## Protein content of longissimus dorsi muscle from Holstein Friesian bulls fed ad libitum [1-469 of 939]

Samples of the longissimus dorsi, a large back muscle, were taken at slaughter from young Holstein Friesian bulls. The bulls had unrestricted access to a diet of 70% concentrate and 30% grass silage for 125 days. These bulls served as the continuously well-fed controls in a study of compensatory growth.

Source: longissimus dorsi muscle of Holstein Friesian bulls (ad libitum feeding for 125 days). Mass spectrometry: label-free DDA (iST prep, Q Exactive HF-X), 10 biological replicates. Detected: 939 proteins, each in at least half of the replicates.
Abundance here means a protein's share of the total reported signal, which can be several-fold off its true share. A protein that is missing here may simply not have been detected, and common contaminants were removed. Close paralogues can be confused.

- MYH1, Myosin-1 | 15%
- TTN, Uncharacterized protein | 10%
- ACTA1, Actin, alpha skeletal muscle | 5.2%
- MYH7, Myosin-7 | 4.7%
- ALDOA, Fructose-bisphosphate aldolase | 3.2%
- CKM, Creatine kinase M-type | 3.1%
- GAPDH, Glyceraldehyde-3-phosphate dehydrogenase | 2.9%
- PYGM, Glycogen phosphorylase, muscle form | 2.6%
- ENO3, Beta-enolase | 2.4%
- MYL1, Myosin light chain 1/3, skeletal muscle isoform | 2.2%
- TPM1, Tropomyosin alpha-1 chain | 2.2%
- MYLPF, Myosin regulatory light chain 2, skeletal muscle isoform | 2%
- ACTN3, Alpha-actinin-3 | 1.8%
- MB, Myoglobin | 1.7%
- PKM2, Pyruvate kinase | 1.6%
- LDHA, L-lactate dehydrogenase A chain | 1.5%
- NEB, Uncharacterized protein | 1.4%
- ACTN2, Alpha-actinin-2 | 1.2%
- CA3, Carbonic anhydrase 3 | 1.2%
- TPI1, Triosephosphate isomerase | 1.2%
- PGK1, Phosphoglycerate kinase 1 | 1%
- TPM2, Tropomyosin beta chain | 1%
- PGM1, Phosphoglucomutase-1 | 0.94%
- FLNC, Uncharacterized protein | 0.88%
- MYOM2, Uncharacterized protein | 0.84%
- Tnnt3, Troponin T fast skeletal muscle type | 0.83%
- MYBPC1, MYBPC1 protein | 0.82%
- MYL2, Myosin regulatory light chain 2, ventricular/cardiac muscle isoform | 0.81%
- HBA, Hemoglobin subunit alpha | 0.77%
- FHL1, Uncharacterized protein | 0.75%
- HSPB1, Heat shock protein beta-1 | 0.65%
- PGAM2, Phosphoglycerate mutase 2 | 0.59%
- MYBPC2, Uncharacterized protein | 0.56%
- HSPB6, Heat shock protein beta-6 | 0.56%
- TNNI2, Uncharacterized protein | 0.5%
- ATP2A1, Sarcoplasmic/endoplasmic reticulum calcium ATPase 1 | 0.49%
- GPI, Glucose-6-phosphate isomerase | 0.49%
- CRYAB, Alpha-crystallin B chain | 0.49%
- LDB3, Uncharacterized protein | 0.48%
- AK1, Adenylate kinase isoenzyme 1 | 0.48%
- DES, Desmin | 0.46%
- HBB, Hemoglobin subunit beta | 0.45%
- PFKM, ATP-dependent 6-phosphofructokinase, muscle type | 0.45%
- MYOM1, Myomesin-1 | 0.44%
- AGL, Uncharacterized protein | 0.38%
- MYL6B, Myosin, light chain 6B, alkali, smooth muscle and non-muscle | 0.38%
- G3MZK7, Uncharacterized protein | 0.34%
- HSPA1B, Heat shock 70 kDa protein 1B | 0.32%
- TPM3, Tropomyosin alpha-3 chain | 0.32%
- PLEC, Uncharacterized protein | 0.3%
- TNNI1, Uncharacterized protein | 0.29%
- GPD1, Glycerol-3-phosphate dehydrogenase [NAD(+)], cytoplasmic | 0.27%
- LOC511687, Myosin heavy chain 13 | 0.27%
- IGFN1, Uncharacterized protein | 0.26%
- TF, Serotransferrin | 0.26%
- MDH2, Malate dehydrogenase, mitochondrial | 0.25%
- MYOZ1, Myozenin-1 | 0.25%
- MYH15, Uncharacterized protein | 0.23%
- TNNT1, Troponin T, slow skeletal muscle | 0.22%
- casq1, Calsequestrin | 0.22%
- MYH8, Uncharacterized protein | 0.21%
- HSPA8, Heat shock cognate 71 kDa protein | 0.2%
- ENO1, Alpha-enolase | 0.2%
- ATP5F1B, ATP synthase F(1) complex catalytic subunit beta, mitochondrial | 0.2%
- PDLIM5, PDZ and LIM domain 5 | 0.19%
- MYH3, Uncharacterized protein | 0.17%
- PFDN4, Prefoldin subunit 4 | 0.15%
- COL6A3, Uncharacterized protein | 0.15%
- MYL3, Myosin light chain 3 | 0.14%
- CKMT2, Creatine kinase S-type, mitochondrial | 0.14%
- TNNC1, Troponin C, slow skeletal and cardiac muscles | 0.13%
- ATP5F1A, ATP synthase F(1) complex subunit alpha, mitochondrial | 0.13%
- PARK7, Parkinson disease protein 7 homolog | 0.12%
- PEBP1, Phosphatidylethanolamine-binding protein 1 | 0.12%
- PLCL1, Phosphoinositide phospholipase C | 0.12%
- MYOT, Uncharacterized protein | 0.12%
- PDLIM7, PDZ and LIM domain protein 7 | 0.12%
- BIN1, Bridging integrator 1 | 0.11%
- KBTBD10, KBTBD10 protein | 0.1%
- GOT1, Aspartate aminotransferase, cytoplasmic | 0.1%
- TRIM72, Uncharacterized protein | 0.1%
- SRL, Sarcalumenin | 0.099%
- PRDX6, Peroxiredoxin-6 | 0.095%
- TUBB4B, Tubulin beta-4B chain | 0.088%
- PDLIM3, PDZ and LIM domain protein 3 | 0.087%
- EEF1A2, Elongation factor 1-alpha 2 | 0.087%
- SLC25A4, ADP/ATP translocase 1 | 0.086%
- ACO2, Aconitate hydratase, mitochondrial | 0.084%
- GLO1, Lactoylglutathione lyase | 0.082%
- LGALS1, Galectin-1 | 0.08%
- AMPD1, Uncharacterized protein | 0.075%
- MDH1, Malate dehydrogenase, cytoplasmic | 0.075%
- SYNM, Uncharacterized protein | 0.074%
- RYR1, Uncharacterized protein | 0.073%
- ANXA6, Annexin A6 | 0.073%
- MSRA, Mitochondrial peptide methionine sulfoxide reductase | 0.071%
- MAP2K1, MAP2K1 protein | 0.067%
- MYOZ3, Uncharacterized protein | 0.064%
- GSTP1, Glutathione S-transferase P | 0.058%
- YWHAE, 14-3-3 protein epsilon | 0.057%
- IDH2, Isocitrate dehydrogenase [NADP], mitochondrial | 0.057%
- FBP2, Fructose-1,6-bisphosphatase isozyme 2 | 0.057%
- PRDX1, Peroxiredoxin-1 | 0.056%
- CFAP210, Cilia- and flagella- associated protein 210 | 0.056%
- SOD1, Superoxide dismutase [Cu-Zn] | 0.05%
- MACROD1, ADP-ribose glycohydrolase MACROD1 | 0.05%
- AHNAK, Uncharacterized protein | 0.05%
- CFL2, Cofilin-2 | 0.049%
- VIM, Vimentin | 0.049%
- LOC535277, LOC535277 protein | 0.048%
- CD5L, Uncharacterized protein | 0.048%
- HSP90AA1, Heat shock protein HSP 90-alpha | 0.046%
- APOBEC2, Probable C->U-editing enzyme APOBEC-2 | 0.045%
- LDHB, L-lactate dehydrogenase B chain | 0.045%
- EEF2, Elongation factor 2 | 0.043%
- MYOM3, Uncharacterized protein | 0.043%
- GOT2, Aspartate aminotransferase, mitochondrial | 0.043%
- ATP2A2, Calcium-transporting ATPase | 0.042%
- LOC101904203, Uncharacterized protein | 0.042%
- CSRP3, Cysteine and glycine-rich protein 3 | 0.042%
- BLVRB, Flavin reductase (NADPH) | 0.041%
- ADSS1, Adenylosuccinate synthetase isozyme 1 | 0.041%
- HINT1, Adenosine 5'-monophosphoramidase HINT1 | 0.041%
- STIP1, Stress-induced-phosphoprotein 1 | 0.041%
- VCL, Uncharacterized protein | 0.04%
- HSPG2, Uncharacterized protein | 0.038%
- UGP2, UTP--glucose-1-phosphate uridylyltransferase | 0.038%
- HPX, Hemopexin | 0.037%
- YWHAG, 14-3-3 protein gamma | 0.037%
- CAPZA2, F-actin-capping protein subunit alpha-2 | 0.037%
- GAPDHS, Glyceraldehyde-3-phosphate dehydrogenase, testis-specific | 0.037%
- SYNPO2, SYNPO2 protein | 0.037%
- VCP, Transitional endoplasmic reticulum ATPase | 0.036%
- COL6A1, Uncharacterized protein | 0.036%
- CFL1, Cofilin-1 | 0.034%
- TUBA4A, Tubulin alpha-4A chain | 0.033%
- UQCRC2, Cytochrome b-c1 complex subunit 2, mitochondrial | 0.032%
- MYOZ2, Myozenin-2 | 0.032%
- ATIC, Bifunctional purine biosynthesis protein ATIC | 0.032%
- PRDX2, Peroxiredoxin-2 | 0.031%
- PHKB, Uncharacterized protein | 0.031%
- ALDH1A1, Aldehyde dehydrogenase 1A1 | 0.03%
- RPS27A/UBA52/UBB/…, Ubiquitin-ribosomal protein eS31 fusion protein | 0.03%
- PHKA1, Uncharacterized protein | 0.03%
- SMYD1, Uncharacterized protein | 0.03%
- GSTM1, GSTM1 protein | 0.03%
- MYBPH, Uncharacterized protein | 0.029%
- TXN, Thioredoxin | 0.029%
- TMOD4, Tropomodulin-4 | 0.029%
- ACTB/ACTG1, Actin, cytoplasmic 1 | 0.029%
- OGN, Mimecan | 0.029%
- UQCRC1, Cytochrome b-c1 complex subunit 1, mitochondrial | 0.028%
- LMCD1, LIM and cysteine-rich domains protein 1 | 0.028%
- WDR1, WD repeat-containing protein 1 | 0.028%
- VDAC1, Non-selective voltage-gated ion channel VDAC1 | 0.027%
- PCMT1, Protein-L-isoaspartate(D-aspartate) O-methyltransferase | 0.026%
- PDHB, Pyruvate dehydrogenase E1 component subunit beta, mitochondrial | 0.026%
- CMBL, Uncharacterized protein | 0.026%
- TTR, Transthyretin | 0.026%
- NPEPPS, Aminopeptidase | 0.025%
- HSPA6, Uncharacterized protein | 0.025%
- MYH4, Uncharacterized protein | 0.025%
- G3N0V0, Uncharacterized protein | 0.025%
- MYLK2, Myosin light chain kinase 2, skeletal/cardiac muscle | 0.025%
- LMNA, Uncharacterized protein | 0.024%
- DLD, Dihydrolipoyl dehydrogenase, mitochondrial | 0.024%
- LAMA2, Uncharacterized protein | 0.024%
- HSPB2-C11orf52, Heat shock 27kDa protein 2 | 0.022%
- PDHA1, Pyruvate dehydrogenase E1 component subunit alpha, somatic form, mitochondrial | 0.022%
- ACYP2, Acylphosphatase-2 | 0.022%
- DCN, Decorin | 0.022%
- ACTN4, Alpha-actinin-4 | 0.021%
- LOC100297192, Uncharacterized protein | 0.021%
- PLIN4, Uncharacterized protein | 0.021%
- ANXA2, Annexin A2 | 0.021%
- ALDH2, Aldehyde dehydrogenase, mitochondrial | 0.02%
- NDUFA13, NADH dehydrogenase [ubiquinone] 1 alpha subcomplex subunit 13 | 0.02%
- LUM, Lumican | 0.02%
- GYG1, Uncharacterized protein | 0.02%
- COL6A2, Uncharacterized protein | 0.019%
- RPS6KA2, Ribosomal protein S6 kinase | 0.019%
- COL1A1, Collagen alpha-1(I) chain | 0.019%
- EIF5A, Eukaryotic translation initiation factor 5A-1 | 0.019%
- CAMK2D, Calcium/calmodulin-dependent protein kinase type II subunit delta | 0.019%
- PFN1, Profilin-1 | 0.019%
- NID1, Uncharacterized protein | 0.019%
- FABP3, Fatty acid-binding protein, heart | 0.019%
- APOA1, Apolipoprotein A-I | 0.019%
- CALM, Calmodulin | 0.019%
- FGB, Fibrinogen beta chain | 0.019%
- ATP5PD, ATP synthase peripheral stalk subunit d, mitochondrial | 0.018%
- PRDX4, Peroxiredoxin-4 | 0.018%
- NDUFS1, NADH-ubiquinone oxidoreductase 75 kDa subunit, mitochondrial | 0.018%
- HSPA9, Stress-70 protein, mitochondrial | 0.018%
- ADSL, Adenylosuccinate lyase | 0.018%
- NDRG2, Protein NDRG2 | 0.018%
- FHL3, Four and a half LIM domains protein 3 | 0.018%
- COX6B1, Cytochrome c oxidase subunit 6B1 | 0.018%
- CS, Citrate synthase, mitochondrial | 0.018%
- FGA, Fibrinogen alpha chain | 0.018%
- AKR1B1, Aldo-keto reductase family 1 member B1 | 0.018%
- DYNC1H1, Uncharacterized protein | 0.018%
- AHCY, Adenosylhomocysteinase | 0.017%
- DBI, Acyl-CoA-binding protein | 0.017%
- RTN4, Reticulon | 0.017%
- DLAT, Dihydrolipoyllysine-residue acetyltransferase component of pyruvate dehydrogenase complex | 0.017%
- SERPINA3-1/SERPINA3-2, Serpin A3-1 | 0.017%
- OGDH, 2-oxoglutarate dehydrogenase complex component E1 | 0.016%
- PCYOX1, Prenylcysteine oxidase 1 | 0.016%
- PHKG1, Phosphorylase kinase, gamma 1 (Muscle) | 0.016%
- ACSL1, Acyl-CoA synthetase long-chain family member 1 | 0.016%
- TCAP, Telethonin | 0.016%
- H2AC20, Histone H2A type 2-C | 0.015%
- TMOD1, Tropomodulin-1 | 0.015%
- CAPZB, F-actin-capping protein subunit beta | 0.015%
- ANKRD2, Uncharacterized protein | 0.015%
- SMTNL2, Smoothelin-like protein 2 | 0.015%
- GDI2, Rab GDP dissociation inhibitor beta | 0.015%
- P4HB, Protein disulfide-isomerase | 0.015%
- MYPN, Uncharacterized protein | 0.014%
- CRYZ, Zeta-crystallin | 0.014%
- C3, Complement C3 | 0.014%
- LAMC1, Uncharacterized protein | 0.014%
- HSPB7, Uncharacterized protein | 0.014%
- FH, Fumarate hydratase | 0.014%
- PPP1R3A, Uncharacterized protein | 0.014%
- LAP3, Cytosol aminopeptidase | 0.014%
- PCBP1, Poly(rC)-binding protein 1 | 0.014%
- PRELP, Prolargin | 0.014%
- HADHA, HADHA protein | 0.014%
- TPT1, Translationally-controlled tumor protein | 0.014%
- PGP, Glycerol-3-phosphate phosphatase | 0.014%
- NUTF2, Nuclear transport factor 2 | 0.013%
- PREP, Prolyl endopeptidase | 0.013%
- CAND2, Uncharacterized protein | 0.013%
- DYSF, Dysferlin | 0.013%
- STBD1, Uncharacterized protein | 0.013%
- EIF4A2, Eukaryotic initiation factor 4A-II | 0.013%
- PRDX3, Thioredoxin-dependent peroxide reductase, mitochondrial | 0.013%
- FGG, Fibrinogen gamma-B chain | 0.013%
- IDH3A, Isocitrate dehydrogenase [NAD] subunit alpha, mitochondrial | 0.012%
- UQCRH, Cytochrome b-c1 complex subunit 6, mitochondrial | 0.012%
- PPP2R1A, Serine/threonine-protein phosphatase 2A 65 kDa regulatory subunit A alpha isoform | 0.012%
- COX5A, Cytochrome c oxidase subunit 5A, mitochondrial | 0.012%
- ANXA5, Annexin | 0.012%
- PTRF, Caveolae associated protein 1 | 0.012%
- CUTA, Protein CutA | 0.012%
- EHD1, EH domain-containing protein 1 | 0.012%
- SOD2, Superoxide dismutase [Mn], mitochondrial | 0.012%
- FMOD, Fibromodulin | 0.012%
- ATP2A3, Calcium-transporting ATPase | 0.012%
- H2BC12/H2BC15, Histone H2B type 1-K | 0.012%
- ABLIM2, Uncharacterized protein | 0.012%
- GYS1, Glycogen [starch] synthase, muscle | 0.011%
- ACADVL, Very long-chain specific acyl-CoA dehydrogenase, mitochondrial | 0.011%
- ST13, Heat shock 70kD protein binding protein | 0.011%
- GSN, Gelsolin | 0.011%
- FKBP1A, Peptidyl-prolyl cis-trans isomerase FKBP1A | 0.011%
- HSP90AB1, Heat shock protein HSP 90-beta | 0.011%
- PHPT1, 14 kDa phosphohistidine phosphatase | 0.011%
- AHSG, Alpha-2-HS-glycoprotein | 0.011%
- FKBP3, Peptidyl-prolyl cis-trans isomerase FKBP3 | 0.011%
- HSPA5, Endoplasmic reticulum chaperone BiP | 0.011%
- DARS1, Aspartate--tRNA ligase, cytoplasmic | 0.01%
- VDAC2, Non-selective voltage-gated ion channel VDAC2 | 0.01%
- TUBA8, Tubulin alpha-8 chain | 0.01%
- MGC166429, MGC166429 protein | 0.01%
- SUCLA2, Succinate--CoA ligase [ADP-forming] subunit beta, mitochondrial | 0.01%
- PDLIM1, PDZ and LIM domain protein 1 | 0.01%
- HADH, Uncharacterized protein | 0.01%
- ATP5F1C, ATP synthase F(1) complex subunit gamma, mitochondrial | 0.0099%
- CACNB1, Voltage-dependent L-type calcium channel subunit beta-1 | 0.0099%
- BAG3, Uncharacterized protein | 0.0099%
- A2M, Alpha-2-macroglobulin | 0.0098%
- COX5B, Cytochrome c oxidase subunit 5B, mitochondrial | 0.0098%
- TUFM, Elongation factor Tu, mitochondrial | 0.0097%
- ENO2, ENO2 protein | 0.0097%
- SDHB, Succinate dehydrogenase [ubiquinone] iron-sulfur subunit, mitochondrial | 0.0096%
- LAMB2, Uncharacterized protein | 0.0096%
- DYNC1I2, Cytoplasmic dynein 1 intermediate chain 2 | 0.0096%
- CYB5R3, NADH-cytochrome b5 reductase 3 | 0.0096%
- SDHA, Succinate dehydrogenase [ubiquinone] flavoprotein subunit, mitochondrial | 0.0096%
- SLC25A12, SLC25A12 protein | 0.0094%
- ES1, Es1 protein | 0.0092%
- COX7A1, Cytochrome c oxidase subunit 7A1, mitochondrial | 0.0091%
- GAMT, Guanidinoacetate N-methyltransferase | 0.0091%
- OLA1, Obg-like ATPase 1 | 0.0091%
- UBA1, Ubiquitin-like modifier-activating enzyme 1 | 0.009%
- PPIA, Peptidyl-prolyl cis-trans isomerase A | 0.0089%
- MT-CO2, Cytochrome c oxidase subunit 2 | 0.0088%
- HSPB8, Heat shock protein beta-8 | 0.0088%
- ETFA, Electron transfer flavoprotein subunit alpha, mitochondrial | 0.0087%
- TUBB5, Tubulin beta-5 chain | 0.0086%
- CYCS, Cytochrome c | 0.0086%
- EEF1D, Elongation factor 1-delta | 0.0086%
- DLST, Dihydrolipoyllysine-residue succinyltransferase component of 2-oxoglutarate dehydrogenase complex, mitochondrial | 0.0085%
- EIF1, Eukaryotic translation initiation factor 1 | 0.0084%
- ANXA11, Annexin A11 | 0.0082%
- SPTAN1, Uncharacterized protein | 0.0082%
- SERPINA1, Alpha-1-antiproteinase | 0.0082%
- GC, Vitamin D-binding protein | 0.0081%
- NNT, NAD(P) transhydrogenase, mitochondrial | 0.0081%
- PACSIN3, Uncharacterized protein | 0.008%
- LANCL1, Glutathione S-transferase LANCL1 | 0.0078%
- KBTBD5, KBTBD5 protein | 0.0076%
- CACNA2D1, Uncharacterized protein | 0.0076%
- PDIA3, Protein disulfide-isomerase A3 | 0.0076%
- AAMDC, Mth938 domain-containing protein | 0.0076%
- MARF1, Meiosis regulator and mRNA stability factor 1 | 0.0075%
- EHD2, EH-domain containing 2 | 0.0074%
- CAP2, Adenylyl cyclase-associated protein | 0.0074%
- CAPN1, Calpain-1 catalytic subunit | 0.0073%
- PSMA7, Proteasome subunit alpha type-7 | 0.0072%
- DNPEP, Aspartyl aminopeptidase | 0.0072%
- ATP5PB, ATP synthase peripheral stalk subunit b, mitochondrial | 0.0072%
- RDX, Radixin | 0.0072%
- PSMA5, Proteasome subunit alpha type-5 | 0.0071%
- IMMT, MICOS complex subunit MIC60 | 0.007%
- ACAA2, 3-ketoacyl-CoA thiolase, mitochondrial | 0.007%
- UBE2N, Ubiquitin-conjugating enzyme E2 N | 0.007%
- HAGH, Hydroxyacylglutathione hydrolase, mitochondrial | 0.0069%
- COX4I1, Cytochrome c oxidase subunit 4 isoform 1, mitochondrial | 0.0068%
- NDUFV2, NADH dehydrogenase [ubiquinone] flavoprotein 2, mitochondrial | 0.0068%
- MGC142781, Carnitine acetyltransferase | 0.0066%
- HADHB, Trifunctional enzyme subunit beta, mitochondrial | 0.0066%
- RTN2, Reticulon | 0.0066%
- ARHGDIA, Rho GDP-dissociation inhibitor 1 | 0.0065%
- HSPD1, 60 kDa heat shock protein, mitochondrial | 0.0065%
- CORO6, Coronin | 0.0064%
- COL14A1, Uncharacterized protein | 0.0064%
- MYH6, Uncharacterized protein | 0.0063%
- GBAS, Glioblastoma amplified sequence | 0.0063%
- G5E5T5, Ig-like domain-containing protein | 0.0063%
- ESD, S-formylglutathione hydrolase | 0.0063%
- ATP5PO, ATP synthase peripheral stalk subunit OSCP, mitochondrial | 0.0063%
- SUCLG1, Succinate--CoA ligase [ADP/GDP-forming] subunit alpha, mitochondrial | 0.0063%
- A1BG, Alpha-1B-glycoprotein | 0.0062%
- PSMD2, 26S proteasome non-ATPase regulatory subunit 2 | 0.0061%
- ALDH7A1, Alpha-aminoadipic semialdehyde dehydrogenase | 0.006%
- EEF1G, Elongation factor 1-gamma | 0.006%
- MIF, Macrophage migration inhibitory factor | 0.006%
- KPNB1, Uncharacterized protein | 0.006%
- BPGM, Bisphosphoglycerate mutase | 0.006%
- ATP5PF, ATP synthase peripheral stalk subunit F6, mitochondrial | 0.006%
- MUSTN1, Musculoskeletal embryonic nuclear protein 1 | 0.0059%
- NSFL1C, NSFL1 cofactor p47 | 0.0058%
- USP5, Ubiquitinyl hydrolase 1 | 0.0058%
- NDUFS6, NADH dehydrogenase [ubiquinone] iron-sulfur protein 6, mitochondrial | 0.0058%
- PSMA6, Proteasome subunit alpha type-6 | 0.0057%
- IPO5, Uncharacterized protein | 0.0057%
- SVIL, Supervillin | 0.0056%
- NDUFA4, Cytochrome c oxidase subunit NDUFA4 | 0.0056%
- CUL5, Uncharacterized protein | 0.0055%
- NEURL4, Uncharacterized protein | 0.0055%
- UQCRFS1, Cytochrome b-c1 complex subunit Rieske, mitochondrial | 0.0055%
- NDUFV1, NADH dehydrogenase [ubiquinone] flavoprotein 1, mitochondrial | 0.0055%
- UCHL3, Ubiquitin carboxyl-terminal hydrolase isozyme L3 | 0.0055%
- PDHX, Pyruvate dehydrogenase protein X component | 0.0055%
- BANF1, Barrier-to-autointegration factor | 0.0054%
- CA2, Carbonic anhydrase 2 | 0.0054%
- FHOD1, Uncharacterized protein | 0.0054%
- RABGGTA, Geranylgeranyl transferase type-2 subunit alpha | 0.0053%
- RTCB, RNA-splicing ligase RtcB homolog | 0.0052%
- ADIPOQ, Adiponectin | 0.0052%
- ETFB, Electron transfer flavoprotein subunit beta | 0.0052%
- UBE2L3, Ubiquitin-conjugating enzyme E2 L3 | 0.0051%
- TPPP3, Tubulin polymerization-promoting protein family member 3 | 0.0051%
- MYH9, Uncharacterized protein | 0.0051%
- VAPA, Vesicle-associated membrane protein-associated protein A | 0.0051%
- AKR1A1, Aldo-keto reductase family 1 member A1 | 0.005%
- UCHL1, Ubiquitin carboxyl-terminal hydrolase isozyme L1 | 0.005%
- SPEG, Uncharacterized protein | 0.005%
- UQCRB, Cytochrome b-c1 complex subunit 7 | 0.005%
- CDH13, Cadherin-13 | 0.005%
- CNBP, CCHC-type zinc finger nucleic acid binding protein | 0.005%
- LMOD3, LMOD3 protein | 0.0049%
- ACAT1, Acetyl-CoA acetyltransferase, mitochondrial | 0.0049%
- ACY1, Uncharacterized protein | 0.0049%
- MPI, Mannose-6-phosphate isomerase | 0.0049%
- CAPN3, Calpain-3 | 0.0048%
- G3X7K7, Uncharacterized protein | 0.0048%
- SMTNL1, Uncharacterized protein | 0.0048%
- COPS4, COP9 signalosome complex subunit 4 | 0.0048%
- DPYSL3, DPYSL3 protein | 0.0046%
- ATP5F1D, ATP synthase F(1) complex subunit delta, mitochondrial | 0.0046%
- PRKAR1A, cAMP-dependent protein kinase type I-alpha regulatory subunit | 0.0046%
- SPTB, Spectrin beta chain | 0.0046%
- NDUFS4, NADH dehydrogenase [ubiquinone] iron-sulfur protein 4, mitochondrial | 0.0045%
- NDUFA10, NADH dehydrogenase [ubiquinone] 1 alpha subcomplex subunit 10, mitochondrial | 0.0045%
- S100B, Protein S100-B | 0.0045%
- G3MZY7, Uncharacterized protein | 0.0044%
- HSPA1L, Heat shock 70 kDa protein 1-like | 0.0044%
- CAT, Catalase | 0.0044%
- ADPRHL1, Inactive ADP-ribosyltransferase ARH2 | 0.0044%
- DCTN2, Dynactin subunit 2 | 0.0044%
- DPYSL2, Dihydropyrimidinase-related protein 2 | 0.0043%
- NDUFB8, NADH dehydrogenase [ubiquinone] 1 beta subcomplex subunit 8, mitochondrial | 0.0043%
- PSMA1, Proteasome subunit alpha type-1 | 0.0043%
- DUSP3, DUSP3 protein | 0.0043%
- GLRX, Glutaredoxin-1 | 0.0042%
- SERPINH1, Serpin H1 | 0.0042%
- GPX1, Glutathione peroxidase 1 | 0.0042%
- DMD, DMD protein | 0.0042%
- GPT, Alanine aminotransferase 1 | 0.0042%
- CAPNS1, Calpain small subunit 1 | 0.0041%
- PHB1, Prohibitin 1 | 0.0041%
- NDUFS5, NADH dehydrogenase [ubiquinone] iron-sulfur protein 5 | 0.0041%
- UNC45B, Uncharacterized protein | 0.0041%
- DHDH, Trans-1,2-dihydrobenzene-1,2-diol dehydrogenase | 0.0041%
- JSRP1, Junctional sarcoplasmic reticulum protein 1 | 0.0041%
- LAMB1, Uncharacterized protein | 0.0041%
- MAP4, Microtubule-associated protein 4 | 0.0041%
- ADH5, Alcohol dehydrogenase class-3 | 0.004%
- PRDX5, Peroxiredoxin-5, mitochondrial | 0.004%
- RNH1, Ribonuclease inhibitor | 0.004%
- HOMER1, Homer protein homolog 1 | 0.004%
- CYC1, Cytochrome c1, heme protein, mitochondrial | 0.004%
- NDUFS3, NADH dehydrogenase [ubiquinone] iron-sulfur protein 3, mitochondrial | 0.0039%
- SERPINA3-7, Serpin A3-7 | 0.0039%
- HDHD2, Haloacid dehalogenase-like hydrolase domain-containing protein 2 | 0.0039%
- NDUFA9, NADH dehydrogenase [ubiquinone] 1 alpha subcomplex subunit 9, mitochondrial | 0.0038%
- GRB2, Growth factor receptor-bound protein 2 | 0.0038%
- CCT5, Uncharacterized protein | 0.0038%
- CMYA1, Cardiomyopathy associated protein 1 | 0.0038%
- NME2/NME1-2/NME1-1, Nucleoside diphosphate kinase B | 0.0038%
- PSMB2, Proteasome subunit beta type-2 | 0.0038%
- KNG1, Kininogen-1 | 0.0038%
- SYNPO, Uncharacterized protein | 0.0038%
- EEF1B, Elongation factor 1-beta | 0.0038%
- NDUFS2, NADH dehydrogenase [ubiquinone] iron-sulfur protein 2, mitochondrial | 0.0038%
- F1MZ96, Ig-like domain-containing protein | 0.0038%
- LTA4H, Leukotriene A-4 hydrolase | 0.0037%
- CLTC, Clathrin heavy chain 1 | 0.0037%
- HBS1L, HBS1-like protein | 0.0037%
- CAST, Calpastatin | 0.0037%
- PNP, Purine nucleoside phosphorylase | 0.0037%
- PTGR2, Prostaglandin reductase 2 | 0.0037%
- HNRNPH1, Uncharacterized protein | 0.0037%
- SH3BGR, Uncharacterized protein | 0.0036%
- NID2, Uncharacterized protein | 0.0036%
- MAP2K6, Dual specificity mitogen-activated protein kinase kinase 6 | 0.0036%
- NDUFA8, NADH dehydrogenase [ubiquinone] 1 alpha subcomplex subunit 8 | 0.0036%
- CALR, Calreticulin | 0.0036%
- ORM1, Alpha-1-acid glycoprotein | 0.0036%
- SYNPO2L, Synaptopodin 2-like protein | 0.0036%
- FN1, Fibronectin | 0.0036%
- PSMB6, Proteasome subunit beta type-6 | 0.0035%
- S100A1, Protein S100-A1 | 0.0035%
- HSPB3, Heat shock protein beta-3 | 0.0035%
- RPLP2, Large ribosomal subunit protein P2 | 0.0035%
- RAN, GTP-binding nuclear protein Ran | 0.0035%
- LRRC20, LRRC20 protein | 0.0035%
- NDUFB9, NADH dehydrogenase [ubiquinone] 1 beta subcomplex subunit 9 | 0.0035%
- QDPR, Dihydropteridine reductase | 0.0035%
- P81947, Tubulin alpha-1B chain | 0.0035%
- PSMB1, Proteasome subunit beta type-1 | 0.0035%
- UBE2V1, Ubiquitin-conjugating enzyme E2 variant 1 | 0.0035%
- PPP3CA, Protein phosphatase 3 catalytic subunit alpha | 0.0035%
- CHCHD3, MICOS complex subunit MIC19 | 0.0034%
- TOMM70A, Translocase of outer mitochondrial membrane 70 | 0.0034%
- SPTBN1, Spectrin beta chain | 0.0034%
- SERPINB6, Serpin B6 | 0.0034%
- CAMK2A, Calcium/calmodulin-dependent protein kinase II alpha | 0.0034%
- VAPB, Vesicle-associated membrane protein-associated protein B | 0.0034%
- HNRNPK, Heterogeneous nuclear ribonucleoprotein K | 0.0034%
- VDAC3, Non-selective voltage-gated ion channel VDAC3 | 0.0034%
- CCT2, T-complex protein 1 subunit beta | 0.0033%
- NDUFC2, NADH dehydrogenase [ubiquinone] 1 subunit C2 | 0.0033%
- SLC25A3, Solute carrier family 25 member 3 | 0.0033%

Contractile proteins (myosin heavy chains, skeletal actin, titin, tropomyosins and light chains) and glycolytic enzymes such as aldolase, GAPDH, enolase and muscle glycogen phosphorylase lead the list, as expected for a largely fast-twitch muscle. Creatine kinase and myoglobin are also prominent. Haemoglobin comes from blood retained in the tissue.